Title: plod2 procollagen-lysine 5-dioxygenase in Danio rerio

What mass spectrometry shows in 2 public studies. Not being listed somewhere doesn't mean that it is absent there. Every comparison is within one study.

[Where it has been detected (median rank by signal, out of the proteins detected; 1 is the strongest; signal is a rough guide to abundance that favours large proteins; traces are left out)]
- larval trunk  no. 3100 of 5700 (1 study)

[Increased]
- zebrafish PAC2 embryonic cell line cultured cells | day 14 (stationary phase) vs day 8 (exponential phase) | 1.9× (n=4)
- zebrafish PAC2 embryonic cell line cultured cells | day 28 (late stationary phase) vs day 4 (early exponential phase) | 2× (n=3)